== A8K940 cDNA FLJ77630, highly similar to Homo sapiens BPY2 interacting protein 1, mRNA, Homo sapiens ==

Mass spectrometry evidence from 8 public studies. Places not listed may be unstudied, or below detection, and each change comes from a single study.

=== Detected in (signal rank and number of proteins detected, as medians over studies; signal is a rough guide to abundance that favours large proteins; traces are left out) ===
• blood platelets; rank 1100 of 4100 (1 study)
• gingival fibroblasts (Homo sapiens with Human alphaherpesvirus 1); rank 1600 of 5200 (1 study)
• craniopharyngioma; rank 2000 of 5300 (1 study)
• coronary artery smooth muscle cells; rank 1700 of 3600 (2 studies, 1400 to 2000)
• T2 cells; rank 2100 of 4700 (1 study)
• hTERT-BJ-5ta fibroblasts; rank 1500 of 2300 (1 study)
• T24 cells; rank 2400 of 5700 (1 study)